Title: Mus musculus Mrs2 – Magnesium transporter MRS2 homolog, mitochondrial

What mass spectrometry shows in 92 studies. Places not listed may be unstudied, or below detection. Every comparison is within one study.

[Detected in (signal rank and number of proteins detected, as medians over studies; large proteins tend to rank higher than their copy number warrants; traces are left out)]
• glomerulus [no. 1900 of 6200 (2 studies, 1000 to 2700)]
• kidney glomerulus [no. 2600 of 8800 (1 study)]
• thalamus [no. 3000 of 8800 (1 study)]
• kidney tubules [no. 2600 of 6100 (2 studies, 2500 to 2800)]
• brown adipose tissue [no. 2600 of 5600 (6 studies, 1400 to 3700)]
• dorsal root ganglion [no. 3100 of 7900 (3 studies, 2700 to 3200)]
• gastric epithelial cells [no. 2400 of 4400 (1 study)]
• full-grown oocytes [no. 2400 of 4200 (1 study)]
• hippocampus [no. 2800 of 5800 (11 studies, middle half 2700 to 3500)]
• striatum [no. 3300 of 7800 (3 studies, 3100 to 4100)]
• colon epithelial cells [no. 3000 of 6200 (2 studies, 2800 to 3200)]
• kidney [no. 4000 of 11000 (1 study)]
• prefrontal cortex [no. 2900 of 5500 (2 studies, 2700 to 3200)]
• cerebral cortex [no. 3400 of 6600 (3 studies, 3100 to 4800)]
• colon epithelium (Mus musculus with Citrobacter rodentium) [no. 3300 of 6300 (1 study)]
• heart [no. 2800 of 4500 (3 studies, 2100 to 4100)]
• cerebellum [no. 3400 of 6600 (3 studies, 3400 to 4100)]
• brain endothelial cells [no. 3400 of 6400 (2 studies, 3100 to 3700)]
• circle of Willis [no. 2700 of 4000 (1 study)]
• brain [no. 3400 of 6000 (16 studies, middle half 2900 to 4000)]
• activated CD4+ T cells [no. 3000 of 4600 (2 studies, 2800 to 3200)]
• forebrain [no. 3800 of 7600 (1 study)]
• mini-oocytes [no. 3400 of 6000 (1 study)]
• cardiomyocytes [no. 3400 of 5800 (2 studies, 3200 to 3600)]
• MH22a cells [no. 3600 of 6300 (1 study)]
• distal colon [no. 3500 of 6000 (1 study)]
• hypothalamus [no. 3800 of 6700 (4 studies, 3200 to 4700)]
• adipose tissue [no. 3800 of 6500 (1 study)]
• diaphragm [no. 3700 of 6100 (1 study)]
• proximal colon [no. 3800 of 5900 (1 study)]
• colon [no. 4400 of 7500 (1 study)]
• subcutaneous adipose tissue [no. 4800 of 8700 (1 study)]
• visceral adipose tissue [no. 5000 of 8700 (1 study)]
• intestinal epithelial cells [no. 4600 of 7300 (1 study)]
• CD8+ T cells [no. 4800 of 7700 (2 studies, 4400 to 5100)]
• liver [no. 5700 of 11000 (1 study)]
• hematopoietic progenitor cells [no. 4500 of 6600 (1 study)]
• glomeruli [no. 5600 of 9700 (1 study)]
• sciatic nerve [no. 4800 of 7100 (2 studies, 4800 to 4900)]
• stomach [no. 5200 of 7700 (1 study)]
• hepatoma cells [no. 5600 of 8600 (1 study)]

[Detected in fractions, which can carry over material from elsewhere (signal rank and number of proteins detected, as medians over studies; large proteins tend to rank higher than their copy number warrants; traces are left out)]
• brown adipose tissue, mitochondria [no. 630 of 4300 (1 study)]

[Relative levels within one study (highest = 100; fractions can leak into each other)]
• brain 100, kidney 76, liver 35
• dorsal spinal cord 100, dorsal root ganglion 90
• fractions of 4T1 cells: motile vesicles 100, blebbisomes 95, 2800 g pellet 27, large extracellular vesicles 6

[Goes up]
• cold (6 °C) for 7 days vs thermoneutrality (30 °C) — crude mitochondrial fraction from brown adipose tissue of adult mice — quantified only in cold 7 d (n=3)
• germline Ucp1 knockout vs wild type — brown adipose tissue of adult mice — 1.8x (n=8)
• CYLD-deficient vs wild-type, day 3 of reprogramming — mouse embryonic fibroblasts and early iPSC colonies during reprogramming with Yamanaka factors — 2.1x (n=3)
• CYLD-deficient vs wild-type, day 4 of reprogramming — mouse embryonic fibroblasts and early iPSC colonies during reprogramming with Yamanaka factors — 1.7x (n=3)
• Polrmt knockout vs control — Percoll-purified mitochondria from hearts of mice — quantified only in Polrmt KO (n=9)
• Lrpprc knockout vs control at 7 weeks of age — Percoll-purified mitochondria from hearts of mice — quantified only in KO 7 wk (n=4)
• IMT vs vehicle, both on a chow diet — ultrapure mitochondria isolated from liver of adult male C57BL/6N mice on a chow diet — 4.1x (n=3)
• IMT vs vehicle, both on a high-fat diet — ultrapure mitochondria isolated from liver of adult male C57BL/6N mice on a high-fat diet — 4.2x (n=3)
• tirapazamine-resistant subline (kept in 5 µM tirapazamine) vs parental line — mouse MH22a hepatoma cells — 1.6x (n=3)

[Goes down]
• Myc knockout vs control — splenic follicular B cells from mice, sorted and activated in culture with anti-IgM and IL-4 for 24 h — 2x (n=3)
• activated vs naive — primary B cells from mouse lymph nodes — 3.2x (n=3)
• day 3 vs day 0 of reprogramming, wild-type — mouse embryonic fibroblasts and early iPSC colonies during reprogramming with Yamanaka factors — 2.6x (n=3)
• Ndufs4 knockout vs non-targeting control — allograft tumors of mouse melanoma cells grown in C57BL/6 mice — 1.7x (n=4)
• 4F mini-oocytes (day 21) vs in vivo fully grown oocytes — oocyte-like cells (mini-oocytes) induced in culture from mouse embryonic stem cells vs fully grown oocytes collected from ovaries of mice — 1.9x (n=3)

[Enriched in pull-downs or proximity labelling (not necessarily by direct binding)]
• astrocyte TurboID endfoot pull-down vs tdTomato control pull-down, both PBS-injected — streptavidin pull-downs of biotinylated proteins from isolated cortical blood vessels of adult mice with astrocyte-specific AAV expression — quantified only in TurboID PBS (n=3)
• astrocyte TurboID endfoot pull-down vs tdTomato control pull-down, both LPS-injected — streptavidin pull-downs of biotinylated proteins from isolated cortical blood vessels of adult mice with astrocyte-specific AAV expression — quantified only in TurboID LPS (n=3)
• Nex-TurboID vs wild type without TurboID — streptavidin pull-downs of biotinylated proteins from brain of adult mice — 3x (n=3)

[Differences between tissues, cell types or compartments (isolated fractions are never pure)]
• MoVes vs large EVs — extracellular vesicles from mouse 4T1 breast cancer cells — 13x higher (n=3)
• isolated brain endothelial cells vs full brain tissue — Mus musculus — 2x lower (n=4)
• kidney vs brain — Mus musculus — 1.3x lower (n=2)
• liver vs brain — Mus musculus — 2.9x lower (n=2)